Title: Macaca mulatta DNM1 Dynamin-1

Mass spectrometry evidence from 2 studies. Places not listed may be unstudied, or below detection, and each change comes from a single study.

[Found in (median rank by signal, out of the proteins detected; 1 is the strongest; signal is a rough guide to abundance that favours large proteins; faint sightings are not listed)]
* dorsolateral prefrontal cortex — rank 63 of 1100 (1 study)
* entorhinal cortex — rank 85 of 1300 (1 study)
* primary visual cortex — rank 91 of 1200 (1 study)
* skin of back — rank 2800 of 5300 (1 study)
* hypothalamus — rank 4000 of 6100 (1 study)